# Transcription elongation factor GreA (greA) in Rhizobium favelukesii

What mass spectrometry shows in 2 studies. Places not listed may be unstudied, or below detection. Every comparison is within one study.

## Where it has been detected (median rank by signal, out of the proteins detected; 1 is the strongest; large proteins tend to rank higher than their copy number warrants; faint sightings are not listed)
* cultured cells: #270 of 3300 (1 study)

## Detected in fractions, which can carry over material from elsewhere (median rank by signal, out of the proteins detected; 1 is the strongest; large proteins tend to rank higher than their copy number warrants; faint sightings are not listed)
* cultured cells, cytosol: #270 of 1800 (1 study)
* cultured cells, culture medium: #230 of 1000 (1 study)